CTHT_0014380 (60S ribosomal protein L24-like protein) in Chaetomium thermophilum

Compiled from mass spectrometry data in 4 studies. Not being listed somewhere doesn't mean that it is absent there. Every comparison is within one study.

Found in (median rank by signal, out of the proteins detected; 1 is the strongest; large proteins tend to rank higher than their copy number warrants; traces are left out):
cultured cells  rank 86 of 5000 (1 study)
mycelium  rank 1600 of 3700 (1 study)

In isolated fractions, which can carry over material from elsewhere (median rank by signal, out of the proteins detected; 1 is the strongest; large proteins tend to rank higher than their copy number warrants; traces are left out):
cultured cells, high-molecular-weight SEC fractions  rank 92 of 3000 (1 study)

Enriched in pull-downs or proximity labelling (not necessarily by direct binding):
Naa15 pull-down vs untagged wild-type control [IgG-Sepharose TAP pull-outs from mycelium of Chaetomium thermophilum]: 3.4-fold (n=3)